nspg-14 DUF19 domain-containing protein, Caenorhabditis elegans [Q95Y29]

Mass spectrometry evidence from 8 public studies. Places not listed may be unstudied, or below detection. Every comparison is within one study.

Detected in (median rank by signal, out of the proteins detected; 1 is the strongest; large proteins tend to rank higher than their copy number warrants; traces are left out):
- L4 larva  no. 790 of 1700 (1 study)
- whole body  no. 810 of 1200 (3 studies, 420 to 1700)
- adult worm  no. 1400 of 2100 (1 study)
- whole animal  no. 3100 of 5000 (3 studies, 1600 to 3800)

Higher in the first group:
- adult day 5 vs adult day 1 [single whole adult Caenorhabditis elegans worms]: 1.6x (n=11)
- mobility class C vs mobility class B [single whole aged Caenorhabditis elegans worms]: 1.9x (n=10)